== Poly [ADP-ribose] polymerase (Parp2) in Rattus norvegicus [G3V749] ==

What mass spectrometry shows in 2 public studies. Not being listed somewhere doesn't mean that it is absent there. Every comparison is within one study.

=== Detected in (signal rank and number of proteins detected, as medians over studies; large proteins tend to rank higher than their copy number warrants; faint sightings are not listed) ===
  heart primordium	rank 2800 of 7200 (1 study)
  thymus	rank 2200 of 3800 (1 study)
  primitive heart tube	rank 4600 of 7100 (1 study)